Saccharomyces cerevisiae Minichromosome maintenance protein 10 (MCM10)

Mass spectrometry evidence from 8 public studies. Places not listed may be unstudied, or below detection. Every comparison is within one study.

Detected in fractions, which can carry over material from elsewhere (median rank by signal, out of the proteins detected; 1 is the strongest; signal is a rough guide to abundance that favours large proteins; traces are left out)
- cultured cells, chromatin; rank 610 of 4600 (1 study)

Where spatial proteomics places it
- nucleus; yeast cells

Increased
- 2 h recovery vs YPE growth, wild type — Saccharomyces cerevisiae cells — 1.5× (n=3)

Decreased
- 2 h glycerol at 37°C vs glucose, wild type — Saccharomyces cerevisiae BY4741 cells — 1.7× (n=4)

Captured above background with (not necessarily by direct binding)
- GFP-Psf2 pull-down vs untagged control, S phase — anti-GFP pull-downs from Saccharomyces cerevisiae cells — quantified only in S phase GFP-Psf2 (n=3)
- GFP-Psf2 pull-down vs untagged control, hydroxyurea-arrested S phase — anti-GFP pull-downs from Saccharomyces cerevisiae cells — 58× (n=3)
- DestniID-Odc1 proximity labeling vs empty-vector control — streptavidin pull-downs of desthiobiotin-labeled proteins from Saccharomyces cerevisiae cells — quantified only in DestniID-Odc1 (n=3)

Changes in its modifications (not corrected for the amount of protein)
- S18 phosphorylation (P32354): starvation vs exponential growth — Saccharomyces cerevisiae BY4741 cells — 3× lower (n=2)
- S66 phosphorylation (P32354): 8 days of starvation vs exponential growth, both untreated — Saccharomyces cerevisiae cells grown in SD medium — 7.8× lower (n=3)
- S66 phosphorylation (P32354): starvation vs exponential growth — Saccharomyces cerevisiae BY4741 cells — 16× lower (n=2)